# HEM3, Porphobilinogen deaminase in Candida albicans

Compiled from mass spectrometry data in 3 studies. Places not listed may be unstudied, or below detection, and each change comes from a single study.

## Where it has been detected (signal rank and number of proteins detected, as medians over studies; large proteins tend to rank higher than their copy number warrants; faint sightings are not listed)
  cultured cells: no. 1400 of 3600 (3 studies, 1300 to 1800)

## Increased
  gid5 deletion vs wild type, in Candida albicans cells: 1.9-fold (n=3)
  gid4 deletion vs wild type, before copper stress, in Candida albicans cells: 2-fold (n=3)
  gid4 deletion vs wild type, 15 min copper stress, in Candida albicans cells: 2-fold (n=3)
  gid4 deletion vs wild type, 60 min copper stress, in Candida albicans cells: 1.9-fold (n=2)